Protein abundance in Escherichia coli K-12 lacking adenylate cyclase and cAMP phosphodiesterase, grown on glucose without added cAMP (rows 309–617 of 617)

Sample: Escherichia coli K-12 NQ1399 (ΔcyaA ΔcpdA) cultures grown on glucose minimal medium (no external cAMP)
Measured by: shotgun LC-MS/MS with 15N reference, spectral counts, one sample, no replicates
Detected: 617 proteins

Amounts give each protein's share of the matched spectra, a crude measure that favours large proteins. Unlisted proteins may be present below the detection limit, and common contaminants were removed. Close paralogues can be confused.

{"gene": "suhB", "protein_name": "Nus factor SuhB", "share (%)": 0.087}
{"gene": "rpmA", "protein_name": "Large ribosomal subunit protein bL27", "share (%)": 0.087}
{"gene": "moeA", "protein_name": "Molybdopterin molybdenumtransferase", "share (%)": 0.087}
{"gene": "thrS", "protein_name": "Threonine--tRNA ligase", "share (%)": 0.087}
{"gene": "glnS", "protein_name": "Glutamine--tRNA ligase", "share (%)": 0.087}
{"gene": "iscR", "protein_name": "HTH-type transcriptional regulator IscR", "share (%)": 0.087}
{"gene": "ydgA", "protein_name": "Protein YdgA", "share (%)": 0.087}
{"gene": "ybeD", "protein_name": "UPF0250 protein YbeD", "share (%)": 0.087}
{"gene": "ybaY", "protein_name": "Uncharacterized lipoprotein YbaY", "share (%)": 0.087}
{"gene": "argS", "protein_name": "Arginine--tRNA ligase", "share (%)": 0.087}
{"gene": "moaB", "protein_name": "Molybdenum cofactor biosynthesis protein B", "share (%)": 0.087}
{"gene": "pepD", "protein_name": "Cytosol non-specific dipeptidase", "share (%)": 0.087}
{"gene": "glgA", "protein_name": "Glycogen synthase", "share (%)": 0.087}
{"gene": "dacC", "protein_name": "D-alanyl-D-alanine carboxypeptidase DacC", "share (%)": 0.087}
{"gene": "DHSA_ECOLI", "protein_name": "", "share (%)": 0.087}
{"gene": "fabD", "protein_name": "Malonyl CoA-acyl carrier protein transacylase", "share (%)": 0.087}
{"gene": "solA", "protein_name": "N-methyl-L-tryptophan oxidase", "share (%)": 0.087}
{"gene": "cysH", "protein_name": "Phosphoadenosine 5'-phosphosulfate reductase", "share (%)": 0.087}
{"gene": "lptD", "protein_name": "LPS-assembly protein LptD", "share (%)": 0.087}
{"gene": "gpmI", "protein_name": "2,3-bisphosphoglycerate-independent phosphoglycerate mutase", "share (%)": 0.087}
{"gene": "ndk", "protein_name": "Nucleoside diphosphate kinase", "share (%)": 0.087}
{"gene": "gmhA", "protein_name": "Phosphoheptose isomerase", "share (%)": 0.087}
{"gene": "dksA", "protein_name": "RNA polymerase-binding transcription factor DksA", "share (%)": 0.078}
{"gene": "secA", "protein_name": "Protein translocase subunit SecA", "share (%)": 0.078}
{"gene": "oppA", "protein_name": "Periplasmic oligopeptide-binding protein OppA", "share (%)": 0.078}
{"gene": "rcsF", "protein_name": "Outer membrane lipoprotein RcsF", "share (%)": 0.078}
{"gene": "glgP", "protein_name": "Glycogen phosphorylase", "share (%)": 0.078}
{"gene": "prc", "protein_name": "Tail-specific protease", "share (%)": 0.078}
{"gene": "speA", "protein_name": "Biosynthetic arginine decarboxylase", "share (%)": 0.078}
{"gene": "rpmE", "protein_name": "Large ribosomal subunit protein bL31", "share (%)": 0.078}
{"gene": "secD", "protein_name": "Protein translocase subunit SecD", "share (%)": 0.078}
{"gene": "rpsR", "protein_name": "Small ribosomal subunit protein bS18", "share (%)": 0.078}
{"gene": "pmbA", "protein_name": "Metalloprotease PmbA", "share (%)": 0.078}
{"gene": "metH", "protein_name": "Methionine synthase", "share (%)": 0.078}
{"gene": "deoC", "protein_name": "Deoxyribose-phosphate aldolase", "share (%)": 0.078}
{"gene": "K6PF1_ECOLI", "protein_name": "", "share (%)": 0.078}
{"gene": "proQ", "protein_name": "RNA chaperone ProQ", "share (%)": 0.078}
{"gene": "nuoF", "protein_name": "NADH-quinone oxidoreductase subunit F", "share (%)": 0.078}
{"gene": "YJJK_ECOLI", "protein_name": "", "share (%)": 0.078}
{"gene": "fbp", "protein_name": "Fructose-1,6-bisphosphatase class 1", "share (%)": 0.078}
{"gene": "rpmD", "protein_name": "Large ribosomal subunit protein uL30", "share (%)": 0.078}
{"gene": "guaC", "protein_name": "GMP reductase", "share (%)": 0.078}
{"gene": "glmM", "protein_name": "Phosphoglucosamine mutase", "share (%)": 0.078}
{"gene": "ilvD", "protein_name": "Dihydroxy-acid dehydratase", "share (%)": 0.078}
{"gene": "mtnN", "protein_name": "5'-methylthioadenosine/S-adenosylhomocysteine nucleosidase", "share (%)": 0.078}
{"gene": "qorA", "protein_name": "Quinone oxidoreductase 1", "share (%)": 0.078}
{"gene": "asnB", "protein_name": "Asparagine synthetase B [glutamine-hydrolyzing]", "share (%)": 0.078}
{"gene": "osmE", "protein_name": "Osmotically-inducible putative lipoprotein OsmE", "share (%)": 0.078}
{"gene": "rpoD", "protein_name": "RNA polymerase sigma factor RpoD", "share (%)": 0.078}
{"gene": "pepQ", "protein_name": "Xaa-Pro dipeptidase", "share (%)": 0.078}
{"gene": "purD", "protein_name": "Phosphoribosylamine--glycine ligase", "share (%)": 0.078}
{"gene": "trpB", "protein_name": "Tryptophan synthase beta chain", "share (%)": 0.078}
{"gene": "YDIJ_ECOLI", "protein_name": "", "share (%)": 0.07}
{"gene": "zapB", "protein_name": "Cell division protein ZapB", "share (%)": 0.07}
{"gene": "gltI", "protein_name": "Glutamate/aspartate import solute-binding protein", "share (%)": 0.07}
{"gene": "rodZ", "protein_name": "Cytoskeleton protein RodZ", "share (%)": 0.07}
{"gene": "argT", "protein_name": "Lysine/arginine/ornithine-binding periplasmic protein", "share (%)": 0.07}
{"gene": "fumC", "protein_name": "Fumarate hydratase class II", "share (%)": 0.07}
{"gene": "purT", "protein_name": "Formate-dependent phosphoribosylglycinamide formyltransferase", "share (%)": 0.07}
{"gene": "accD", "protein_name": "Acetyl-coenzyme A carboxylase carboxyl transferase subunit beta", "share (%)": 0.07}
{"gene": "atpC", "protein_name": "ATP synthase epsilon chain", "share (%)": 0.07}
{"gene": "rraA", "protein_name": "Regulator of ribonuclease activity A", "share (%)": 0.07}
{"gene": "grxB", "protein_name": "Glutaredoxin 2", "share (%)": 0.07}
{"gene": "udp", "protein_name": "Uridine phosphorylase", "share (%)": 0.07}
{"gene": "surA", "protein_name": "Chaperone SurA", "share (%)": 0.07}
{"gene": "rnb", "protein_name": "Exoribonuclease 2", "share (%)": 0.07}
{"gene": "yhgF", "protein_name": "Protein YhgF", "share (%)": 0.07}
{"gene": "greA", "protein_name": "Transcription elongation factor GreA", "share (%)": 0.07}
{"gene": "hisF", "protein_name": "Imidazole glycerol phosphate synthase subunit HisF", "share (%)": 0.07}
{"gene": "metF", "protein_name": "5,10-methylenetetrahydrofolate reductase", "share (%)": 0.07}
{"gene": "htpG", "protein_name": "Chaperone protein HtpG", "share (%)": 0.07}
{"gene": "yihD", "protein_name": "Protein YihD", "share (%)": 0.07}
{"gene": "ilvE", "protein_name": "Branched-chain-amino-acid aminotransferase", "share (%)": 0.07}
{"gene": "ribE", "protein_name": "6,7-dimethyl-8-ribityllumazine synthase", "share (%)": 0.07}
{"gene": "aroB", "protein_name": "3-dehydroquinate synthase", "share (%)": 0.07}
{"gene": "rpsU", "protein_name": "Small ribosomal subunit protein bS21", "share (%)": 0.07}
{"gene": "ssb", "protein_name": "Single-stranded DNA-binding protein", "share (%)": 0.07}
{"gene": "fhuA", "protein_name": "Ferrichrome outer membrane transporter/phage receptor", "share (%)": 0.07}
{"gene": "ddlB", "protein_name": "D-alanine--D-alanine ligase B", "share (%)": 0.07}
{"gene": "yfiF", "protein_name": "Uncharacterized tRNA/rRNA methyltransferase YfiF", "share (%)": 0.061}
{"gene": "argE", "protein_name": "Acetylornithine deacetylase", "share (%)": 0.061}
{"gene": "ycfP", "protein_name": "UPF0227 protein YcfP", "share (%)": 0.061}
{"gene": "rpe", "protein_name": "Ribulose-phosphate 3-epimerase", "share (%)": 0.061}
{"gene": "YBIC_ECOLI", "protein_name": "", "share (%)": 0.061}
{"gene": "ydcL", "protein_name": "Uncharacterized lipoprotein YdcL", "share (%)": 0.061}
{"gene": "fdx", "protein_name": "2Fe-2S ferredoxin", "share (%)": 0.061}
{"gene": "prfB", "protein_name": "Peptide chain release factor RF2", "share (%)": 0.061}
{"gene": "hchA", "protein_name": "Protein/nucleic acid deglycase 1", "share (%)": 0.061}
{"gene": "FLIY_ECOLI", "protein_name": "", "share (%)": 0.061}
{"gene": "yebC", "protein_name": "Probable transcriptional regulatory protein YebC", "share (%)": 0.061}
{"gene": "argB", "protein_name": "Acetylglutamate kinase", "share (%)": 0.061}
{"gene": "ahpF", "protein_name": "Alkyl hydroperoxide reductase subunit F", "share (%)": 0.061}
{"gene": "yfbU", "protein_name": "UPF0304 protein YfbU", "share (%)": 0.061}
{"gene": "rpsL", "protein_name": "Small ribosomal subunit protein uS12", "share (%)": 0.061}
{"gene": "purU", "protein_name": "Formyltetrahydrofolate deformylase", "share (%)": 0.061}
{"gene": "ybjP", "protein_name": "Uncharacterized lipoprotein YbjP", "share (%)": 0.061}
{"gene": "hslU", "protein_name": "ATP-dependent protease ATPase subunit HslU", "share (%)": 0.061}
{"gene": "efeO", "protein_name": "Iron uptake system component EfeO", "share (%)": 0.061}
{"gene": "upp", "protein_name": "Uracil phosphoribosyltransferase", "share (%)": 0.061}
{"gene": "dcyD", "protein_name": "D-cysteine desulfhydrase", "share (%)": 0.061}
{"gene": "dacA", "protein_name": "D-alanyl-D-alanine carboxypeptidase DacA", "share (%)": 0.061}
{"gene": "dcp", "protein_name": "Dipeptidyl carboxypeptidase", "share (%)": 0.061}
{"gene": "artJ", "protein_name": "ABC transporter arginine-binding protein 1", "share (%)": 0.061}
{"gene": "der", "protein_name": "GTPase Der", "share (%)": 0.061}
{"gene": "add", "protein_name": "Adenosine deaminase", "share (%)": 0.061}
{"gene": "YCBL_ECOLI", "protein_name": "", "share (%)": 0.061}
{"gene": "pheS", "protein_name": "Phenylalanine--tRNA ligase alpha subunit", "share (%)": 0.052}
{"gene": "prmB", "protein_name": "Ribosomal protein uL3 glutamine methyltransferase", "share (%)": 0.052}
{"gene": "psd", "protein_name": "Phosphatidylserine decarboxylase proenzyme", "share (%)": 0.052}
{"gene": "cyoA", "protein_name": "Cytochrome bo(3) ubiquinol oxidase subunit 2", "share (%)": 0.052}
{"gene": "ridA", "protein_name": "2-iminobutanoate/2-iminopropanoate deaminase", "share (%)": 0.052}
{"gene": "ybiS", "protein_name": "Probable L,D-transpeptidase YbiS", "share (%)": 0.052}
{"gene": "yceI", "protein_name": "Protein YceI", "share (%)": 0.052}
{"gene": "aroD", "protein_name": "3-dehydroquinate dehydratase", "share (%)": 0.052}
{"gene": "usg", "protein_name": "USG-1 protein", "share (%)": 0.052}
{"gene": "yebF", "protein_name": "Protein YebF", "share (%)": 0.052}
{"gene": "yidC", "protein_name": "Membrane protein insertase YidC", "share (%)": 0.052}
{"gene": "ygfB", "protein_name": "UPF0149 protein YgfB", "share (%)": 0.052}
{"gene": "aroK", "protein_name": "Shikimate kinase 1", "share (%)": 0.052}
{"gene": "YDJN_ECOLI", "protein_name": "", "share (%)": 0.052}
{"gene": "mukB", "protein_name": "Chromosome partition protein MukB", "share (%)": 0.052}
{"gene": "msyB", "protein_name": "Acidic protein MsyB", "share (%)": 0.052}
{"gene": "prlC", "protein_name": "Oligopeptidase A", "share (%)": 0.052}
{"gene": "hslO", "protein_name": "33 kDa chaperonin", "share (%)": 0.052}
{"gene": "gcd", "protein_name": "Quinoprotein glucose dehydrogenase", "share (%)": 0.052}
{"gene": "narL", "protein_name": "Nitrate/nitrite response regulator protein NarL", "share (%)": 0.052}
{"gene": "YBBN_ECOLI", "protein_name": "", "share (%)": 0.052}
{"gene": "pyrD", "protein_name": "Dihydroorotate dehydrogenase (quinone)", "share (%)": 0.052}
{"gene": "cusR", "protein_name": "Transcriptional regulatory protein CusR", "share (%)": 0.052}
{"gene": "miaB", "protein_name": "tRNA-2-methylthio-N(6)-dimethylallyladenosine synthase", "share (%)": 0.052}
{"gene": "pyrB", "protein_name": "Aspartate carbamoyltransferase catalytic subunit", "share (%)": 0.052}
{"gene": "purE", "protein_name": "N5-carboxyaminoimidazole ribonucleotide mutase", "share (%)": 0.052}
{"gene": "pncB", "protein_name": "Nicotinate phosphoribosyltransferase", "share (%)": 0.052}
{"gene": "uvrA", "protein_name": "UvrABC system protein A", "share (%)": 0.052}
{"gene": "proC", "protein_name": "Pyrroline-5-carboxylate reductase", "share (%)": 0.052}
{"gene": "ackA", "protein_name": "Acetate kinase", "share (%)": 0.052}
{"gene": "mipA", "protein_name": "MltA-interacting protein", "share (%)": 0.052}
{"gene": "yajG", "protein_name": "Uncharacterized lipoprotein YajG", "share (%)": 0.052}
{"gene": "rcsB", "protein_name": "Transcriptional regulatory protein RcsB", "share (%)": 0.043}
{"gene": "lolA", "protein_name": "Outer-membrane lipoprotein carrier protein", "share (%)": 0.043}
{"gene": "cusF", "protein_name": "Cation efflux system protein CusF", "share (%)": 0.043}
{"gene": "yeiP", "protein_name": "Elongation factor P-like protein", "share (%)": 0.043}
{"gene": "nlpA", "protein_name": "Lipoprotein 28", "share (%)": 0.043}
{"gene": "ftsA", "protein_name": "Cell division protein FtsA", "share (%)": 0.043}
{"gene": "map", "protein_name": "Methionine aminopeptidase", "share (%)": 0.043}
{"gene": "yibN", "protein_name": "Uncharacterized protein YibN", "share (%)": 0.043}
{"gene": "gnsB", "protein_name": "Protein GnsB", "share (%)": 0.043}
{"gene": "grpE", "protein_name": "Protein GrpE", "share (%)": 0.043}
{"gene": "wzzB", "protein_name": "Chain length determinant protein", "share (%)": 0.043}
{"gene": "mdoG", "protein_name": "Glucans biosynthesis protein G", "share (%)": 0.043}
{"gene": "gpt", "protein_name": "Xanthine-guanine phosphoribosyltransferase", "share (%)": 0.043}
{"gene": "atpG", "protein_name": "ATP synthase gamma chain", "share (%)": 0.043}
{"gene": "ugd", "protein_name": "UDP-glucose 6-dehydrogenase", "share (%)": 0.043}
{"gene": "queC", "protein_name": "7-cyano-7-deazaguanine synthase", "share (%)": 0.043}
{"gene": "kdsD", "protein_name": "Arabinose 5-phosphate isomerase KdsD", "share (%)": 0.043}
{"gene": "erpA", "protein_name": "Iron-sulfur cluster insertion protein ErpA", "share (%)": 0.043}
{"gene": "rcnB", "protein_name": "Nickel/cobalt homeostasis protein RcnB", "share (%)": 0.043}
{"gene": "lepA", "protein_name": "Elongation factor 4", "share (%)": 0.043}
{"gene": "cusS", "protein_name": "Sensor histidine kinase CusS", "share (%)": 0.043}
{"gene": "pyrF", "protein_name": "Orotidine 5'-phosphate decarboxylase", "share (%)": 0.043}
{"gene": "ychF", "protein_name": "Ribosome-binding ATPase YchF", "share (%)": 0.043}
{"gene": "dld", "protein_name": "Quinone-dependent D-lactate dehydrogenase", "share (%)": 0.043}
{"gene": "trpGD", "protein_name": "Bifunctional protein TrpGD", "share (%)": 0.043}
{"gene": "yceH", "protein_name": "UPF0502 protein YceH", "share (%)": 0.043}
{"gene": "infA", "protein_name": "Translation initiation factor IF-1", "share (%)": 0.043}
{"gene": "selD", "protein_name": "Selenide, water dikinase", "share (%)": 0.043}
{"gene": "murD", "protein_name": "UDP-N-acetylmuramoylalanine--D-glutamate ligase", "share (%)": 0.043}
{"gene": "seqA", "protein_name": "Negative modulator of initiation of replication", "share (%)": 0.043}
{"gene": "xseB", "protein_name": "Exodeoxyribonuclease 7 small subunit", "share (%)": 0.043}
{"gene": "elaB", "protein_name": "Protein ElaB", "share (%)": 0.043}
{"gene": "rpsN", "protein_name": "Small ribosomal subunit protein uS14", "share (%)": 0.043}
{"gene": "yedD", "protein_name": "Uncharacterized lipoprotein YedD", "share (%)": 0.043}
{"gene": "ydgJ", "protein_name": "Uncharacterized oxidoreductase YdgJ", "share (%)": 0.043}
{"gene": "crl", "protein_name": "Sigma factor-binding protein Crl", "share (%)": 0.043}
{"gene": "yfcZ", "protein_name": "UPF0381 protein YfcZ", "share (%)": 0.043}
{"gene": "atpH", "protein_name": "ATP synthase subunit delta", "share (%)": 0.043}
{"gene": "amn", "protein_name": "AMP nucleosidase", "share (%)": 0.043}
{"gene": "yoaB", "protein_name": "RutC family protein YoaB", "share (%)": 0.043}
{"gene": "ribC", "protein_name": "Riboflavin synthase", "share (%)": 0.043}
{"gene": "rhlB", "protein_name": "ATP-dependent RNA helicase RhlB", "share (%)": 0.043}
{"gene": "clpP", "protein_name": "ATP-dependent Clp protease proteolytic subunit", "share (%)": 0.043}
{"gene": "coaBC", "protein_name": "Coenzyme A biosynthesis bifunctional protein CoaBC", "share (%)": 0.043}
{"gene": "cysP", "protein_name": "Thiosulfate-binding protein", "share (%)": 0.043}
{"gene": "damX", "protein_name": "Cell division protein DamX", "share (%)": 0.043}
{"gene": "YRAP_ECOLI", "protein_name": "", "share (%)": 0.035}
{"gene": "ycaR", "protein_name": "UPF0434 protein YcaR", "share (%)": 0.035}
{"gene": "YJGB_ECOLI", "protein_name": "", "share (%)": 0.035}
{"gene": "ygiM", "protein_name": "Uncharacterized protein YgiM", "share (%)": 0.035}
{"gene": "yggL", "protein_name": "Uncharacterized protein YggL", "share (%)": 0.035}
{"gene": "ydcF", "protein_name": "Protein YdcF", "share (%)": 0.035}
{"gene": "murF", "protein_name": "UDP-N-acetylmuramoyl-tripeptide--D-alanyl-D-alanine ligase", "share (%)": 0.035}
{"gene": "dsbA", "protein_name": "Thiol:disulfide interchange protein DsbA", "share (%)": 0.035}
{"gene": "rsmC", "protein_name": "Ribosomal RNA small subunit methyltransferase C", "share (%)": 0.035}
{"gene": "ygiN", "protein_name": "Probable quinol monooxygenase YgiN", "share (%)": 0.035}
{"gene": "yicC", "protein_name": "Endoribonuclease YicC", "share (%)": 0.035}
{"gene": "YIEF_ECOLI", "protein_name": "", "share (%)": 0.035}
{"gene": "yjeI", "protein_name": "Uncharacterized protein YjeI", "share (%)": 0.035}
{"gene": "clpA", "protein_name": "ATP-dependent Clp protease ATP-binding subunit ClpA", "share (%)": 0.035}
{"gene": "tsaE", "protein_name": "tRNA threonylcarbamoyladenosine biosynthesis protein TsaE", "share (%)": 0.035}
{"gene": "truD", "protein_name": "tRNA pseudouridine synthase D", "share (%)": 0.035}
{"gene": "srmB", "protein_name": "ATP-dependent RNA helicase SrmB", "share (%)": 0.035}
{"gene": "pdxJ", "protein_name": "Pyridoxine 5'-phosphate synthase", "share (%)": 0.035}
{"gene": "YEEX_ECOLI", "protein_name": "", "share (%)": 0.035}
{"gene": "mug", "protein_name": "G/U mismatch-specific DNA glycosylase", "share (%)": 0.035}
{"gene": "aceB", "protein_name": "Malate synthase A", "share (%)": 0.035}
{"gene": "thrB", "protein_name": "Homoserine kinase", "share (%)": 0.035}
{"gene": "gstB", "protein_name": "Glutathione S-transferase GstB", "share (%)": 0.035}
{"gene": "frmA", "protein_name": "S-(hydroxymethyl)glutathione dehydrogenase", "share (%)": 0.035}
{"gene": "cydA", "protein_name": "Cytochrome bd-I ubiquinol oxidase subunit 1", "share (%)": 0.035}
{"gene": "acpP", "protein_name": "Acyl carrier protein", "share (%)": 0.035}
{"gene": "YIFL_ECOLI", "protein_name": "", "share (%)": 0.035}
{"gene": "ybcJ", "protein_name": "Putative RNA-binding protein YbcJ", "share (%)": 0.035}
{"gene": "lrp", "protein_name": "Leucine-responsive regulatory protein", "share (%)": 0.035}
{"gene": "livF", "protein_name": "High-affinity branched-chain amino acid transport ATP-binding protein LivF", "share (%)": 0.035}
{"gene": "bglA", "protein_name": "6-phospho-beta-glucosidase BglA", "share (%)": 0.035}
{"gene": "argH", "protein_name": "Argininosuccinate lyase", "share (%)": 0.035}
{"gene": "lpoB", "protein_name": "Penicillin-binding protein activator LpoB", "share (%)": 0.035}
{"gene": "argI", "protein_name": "Ornithine carbamoyltransferase subunit I", "share (%)": 0.035}
{"gene": "gsiB", "protein_name": "Glutathione-binding protein GsiB", "share (%)": 0.035}
{"gene": "loiP", "protein_name": "Metalloprotease LoiP", "share (%)": 0.035}
{"gene": "rplU", "protein_name": "Large ribosomal subunit protein bL21", "share (%)": 0.035}
{"gene": "ldhA", "protein_name": "D-lactate dehydrogenase", "share (%)": 0.035}
{"gene": "dut", "protein_name": "Deoxyuridine 5'-triphosphate nucleotidohydrolase", "share (%)": 0.035}
{"gene": "ilvH", "protein_name": "Acetolactate synthase isozyme 3 small subunit", "share (%)": 0.035}
{"gene": "metL", "protein_name": "Bifunctional aspartokinase/homoserine dehydrogenase 2", "share (%)": 0.035}
{"gene": "hemB", "protein_name": "Delta-aminolevulinic acid dehydratase", "share (%)": 0.035}
{"gene": "yjbR", "protein_name": "Uncharacterized protein YjbR", "share (%)": 0.035}
{"gene": "hinT", "protein_name": "Purine nucleoside phosphoramidase", "share (%)": 0.035}
{"gene": "acuI", "protein_name": "Probable acrylyl-CoA reductase AcuI", "share (%)": 0.035}
{"gene": "lptB", "protein_name": "Lipopolysaccharide export system ATP-binding protein LptB", "share (%)": 0.035}
{"gene": "MRP_ECOLI", "protein_name": "", "share (%)": 0.035}
{"gene": "msrC", "protein_name": "Free methionine-R-sulfoxide reductase", "share (%)": 0.035}
{"gene": "trpE", "protein_name": "Anthranilate synthase component 1", "share (%)": 0.035}
{"gene": "curA", "protein_name": "NADPH-dependent curcumin reductase", "share (%)": 0.035}
{"gene": "rof", "protein_name": "Protein rof", "share (%)": 0.035}
{"gene": "dnaJ", "protein_name": "Chaperone protein DnaJ", "share (%)": 0.035}
{"gene": "topA", "protein_name": "DNA topoisomerase 1", "share (%)": 0.035}
{"gene": "hscA", "protein_name": "Chaperone protein HscA", "share (%)": 0.035}
{"gene": "yhbO", "protein_name": "Protein/nucleic acid deglycase 2", "share (%)": 0.035}
{"gene": "panB", "protein_name": "3-methyl-2-oxobutanoate hydroxymethyltransferase", "share (%)": 0.035}
{"gene": "deoD", "protein_name": "Purine nucleoside phosphorylase DeoD-type", "share (%)": 0.035}
{"gene": "hemX", "protein_name": "Protein HemX", "share (%)": 0.035}
{"gene": "bamD", "protein_name": "Outer membrane protein assembly factor BamD", "share (%)": 0.026}
{"gene": "ffh", "protein_name": "Signal recognition particle protein", "share (%)": 0.026}
{"gene": "slyA", "protein_name": "Transcriptional regulator SlyA", "share (%)": 0.026}
{"gene": "rpsQ", "protein_name": "Small ribosomal subunit protein uS17", "share (%)": 0.026}
{"gene": "sopA", "protein_name": "Protein SopA", "share (%)": 0.026}
{"gene": "relA", "protein_name": "GTP pyrophosphokinase", "share (%)": 0.026}
{"gene": "pyrI", "protein_name": "Aspartate carbamoyltransferase regulatory chain", "share (%)": 0.026}
{"gene": "purF", "protein_name": "Amidophosphoribosyltransferase", "share (%)": 0.026}
{"gene": "ppsR", "protein_name": "Phosphoenolpyruvate synthase regulatory protein", "share (%)": 0.026}
{"gene": "trpA", "protein_name": "Tryptophan synthase alpha chain", "share (%)": 0.026}
{"gene": "sseA", "protein_name": "3-mercaptopyruvate sulfurtransferase", "share (%)": 0.026}
{"gene": "deoA", "protein_name": "Thymidine phosphorylase", "share (%)": 0.026}
{"gene": "yhhX", "protein_name": "Uncharacterized oxidoreductase YhhX", "share (%)": 0.026}
{"gene": "yeeZ", "protein_name": "Protein YeeZ", "share (%)": 0.026}
{"gene": "tldD", "protein_name": "Metalloprotease TldD", "share (%)": 0.026}
{"gene": "ybeZ", "protein_name": "PhoH-like protein", "share (%)": 0.026}
{"gene": "glnD", "protein_name": "Bifunctional uridylyltransferase/uridylyl-removing enzyme", "share (%)": 0.026}
{"gene": "alaA", "protein_name": "Glutamate-pyruvate aminotransferase AlaA", "share (%)": 0.026}
{"gene": "modF", "protein_name": "ABC transporter ATP-binding protein ModF", "share (%)": 0.026}
{"gene": "NFNB_ECOLI", "protein_name": "", "share (%)": 0.026}
{"gene": "yghU", "protein_name": "Disulfide-bond oxidoreductase YghU", "share (%)": 0.026}
{"gene": "ydjA", "protein_name": "Putative NAD(P)H nitroreductase YdjA", "share (%)": 0.026}
{"gene": "moaD", "protein_name": "Molybdopterin synthase sulfur carrier subunit", "share (%)": 0.026}
{"gene": "YCFD_ECOLI", "protein_name": "", "share (%)": 0.026}
{"gene": "yccJ", "protein_name": "Uncharacterized protein YccJ", "share (%)": 0.026}
{"gene": "yaeP", "protein_name": "UPF0253 protein YaeP", "share (%)": 0.026}
{"gene": "uvrB", "protein_name": "UvrABC system protein B", "share (%)": 0.026}
{"gene": "ppiD", "protein_name": "Periplasmic chaperone PpiD", "share (%)": 0.026}
{"gene": "mlaD", "protein_name": "Intermembrane phospholipid transport system binding protein MlaD", "share (%)": 0.026}
{"gene": "nusB", "protein_name": "Transcription antitermination protein NusB", "share (%)": 0.026}
{"gene": "pstS", "protein_name": "Phosphate-binding protein PstS", "share (%)": 0.026}
{"gene": "hfq", "protein_name": "RNA-binding protein Hfq", "share (%)": 0.026}
{"gene": "folX", "protein_name": "Dihydroneopterin triphosphate 2'-epimerase", "share (%)": 0.026}
{"gene": "msrA", "protein_name": "Peptide methionine sulfoxide reductase MsrA", "share (%)": 0.026}
{"gene": "nadC", "protein_name": "Nicotinate-nucleotide pyrophosphorylase [carboxylating]", "share (%)": 0.026}
{"gene": "ompR", "protein_name": "DNA-binding dual transcriptional regulator OmpR", "share (%)": 0.026}
{"gene": "pepT", "protein_name": "Peptidase T", "share (%)": 0.026}
{"gene": "yghA", "protein_name": "Uncharacterized oxidoreductase YghA", "share (%)": 0.026}
{"gene": "yfcH", "protein_name": "Epimerase family protein YfcH", "share (%)": 0.026}
{"gene": "nuoE", "protein_name": "NADH-quinone oxidoreductase subunit E", "share (%)": 0.026}
{"gene": "yeaY", "protein_name": "Uncharacterized lipoprotein YeaY", "share (%)": 0.026}
{"gene": "rplT", "protein_name": "Large ribosomal subunit protein bL20", "share (%)": 0.026}
{"gene": "yciI", "protein_name": "Protein YciI", "share (%)": 0.026}
{"gene": "secY", "protein_name": "Protein translocase subunit SecY", "share (%)": 0.026}
{"gene": "sspB", "protein_name": "Stringent starvation protein B", "share (%)": 0.026}
{"gene": "glyQ", "protein_name": "Glycine--tRNA ligase alpha subunit", "share (%)": 0.026}
{"gene": "YBGF_ECOLI", "protein_name": "", "share (%)": 0.026}
{"gene": "lpoA", "protein_name": "Penicillin-binding protein activator LpoA", "share (%)": 0.026}
{"gene": "ychN", "protein_name": "Protein YchN", "share (%)": 0.026}
{"gene": "yfeY", "protein_name": "Uncharacterized protein YfeY", "share (%)": 0.026}
{"gene": "ilvB", "protein_name": "Acetolactate synthase isozyme 1 large subunit", "share (%)": 0.026}
{"gene": "nagA", "protein_name": "N-acetylglucosamine-6-phosphate deacetylase", "share (%)": 0.026}
{"gene": "codA", "protein_name": "Cytosine deaminase", "share (%)": 0.026}
{"gene": "murC", "protein_name": "UDP-N-acetylmuramate--L-alanine ligase", "share (%)": 0.026}
{"gene": "mnmA", "protein_name": "tRNA-specific 2-thiouridylase MnmA", "share (%)": 0.026}
{"gene": "mlaC", "protein_name": "Intermembrane phospholipid transport system binding protein MlaC", "share (%)": 0.026}
{"gene": "grcA", "protein_name": "Autonomous glycyl radical cofactor", "share (%)": 0.026}
{"gene": "hflC", "protein_name": "Modulator of FtsH protease HflC", "share (%)": 0.026}
{"gene": "fumA", "protein_name": "Fumarate hydratase class I, aerobic", "share (%)": 0.026}
{"gene": "ftsY", "protein_name": "Signal recognition particle receptor FtsY", "share (%)": 0.026}
{"gene": "dkgA", "protein_name": "Methylglyoxal reductase DkgA", "share (%)": 0.026}
{"gene": "DHSB_ECOLI", "protein_name": "", "share (%)": 0.026}
{"gene": "dapB", "protein_name": "4-hydroxy-tetrahydrodipicolinate reductase", "share (%)": 0.026}
{"gene": "cspD", "protein_name": "Cold shock-like protein CspD", "share (%)": 0.026}
{"gene": "cpxR", "protein_name": "Transcriptional regulatory protein CpxR", "share (%)": 0.026}
{"gene": "avtA", "protein_name": "Valine--pyruvate aminotransferase", "share (%)": 0.026}
{"gene": "minE", "protein_name": "Cell division topological specificity factor", "share (%)": 0.026}